Centrosomal protein 170 (CEP170), Gallus gallus

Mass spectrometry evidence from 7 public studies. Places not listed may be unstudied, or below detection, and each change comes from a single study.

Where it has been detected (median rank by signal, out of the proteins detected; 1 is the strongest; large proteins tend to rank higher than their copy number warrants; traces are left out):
bursa of Fabricius (Gallus gallus with Reticuloendotheliosis virus) [no. 970 of 5600 (1 study)]
brain [no. 1100 of 6300 (1 study)]
DT40 cells [no. 1700 of 6100 (1 study)]
embryonic fibroblasts [no. 1500 of 2300 (1 study)]
chondrogenic micromass culture [no. 2700 of 5900 (1 study)]
midbrain [no. 3500 of 5800 (1 study)]

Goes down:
chondrogenic micromass cultures from chicken embryonic limb bud chondroprogenitor cells | day 15 vs day 1 of chondrogenic culture | 1.7× (n=3)
chondrogenic micromass cultures from chicken embryonic limb bud chondroprogenitor cells | day 6 vs day 1 of chondrogenic culture | 2.2× (n=3)

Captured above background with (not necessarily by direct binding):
pull-downs of centriolar satellites from sucrose gradient fractions of chicken DT40 cells expressing PCM1-GFP | anti-GFP pull-down of PCM1-GFP vs IgG control pull-down | 2200× (n=5)
pull-downs of centriolar satellites from sucrose gradient fractions of chicken STIL knockout DT40 cells expressing PCM1-GFP | anti-GFP pull-down of PCM1-GFP vs IgG control pull-down, in STIL knockout cells | 600× (n=4)
pull-downs of centriolar satellites from sucrose gradient fractions of chicken CEP152 knockout DT40 cells expressing PCM1-GFP | anti-GFP pull-down of PCM1-GFP vs IgG control pull-down, in CEP152 knockout cells | 1400× (n=3)

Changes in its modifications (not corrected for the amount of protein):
S1111 phosphorylation (A0A3Q2U952): chicken embryos (blastoderm) | cold storage at 16 °C for 1 day vs fresh | 1.5× lower (n=3)
S1111 phosphorylation (A0A3Q2U952): chicken embryos (blastoderm) | diapause (cold storage at 16 °C for about a week) vs fresh | 1.6× lower (n=3)
S718 phosphorylation (A0A3Q2U952): chicken embryos (blastoderm) | diapause (cold storage at 16 °C for about a week) vs fresh | 1.4× lower (n=3)
S718 phosphorylation (A0A3Q2U952): chicken embryos (blastoderm) | 4 h incubation at 37.8 °C vs diapause | 1.3× higher (n=3)
S822 phosphorylation (A0A3Q2U952): chicken embryos (blastoderm) | cold storage at 16 °C for 1 day vs fresh | 1.4× lower (n=3)
S822 phosphorylation (A0A3Q2U952): chicken embryos (blastoderm) | diapause (cold storage at 16 °C for about a week) vs fresh | 1.5× lower (n=3)
S822 phosphorylation (A0A3Q2U952): chicken embryos (blastoderm) | 4 h incubation at 37.8 °C vs diapause | 1.4× higher (n=3)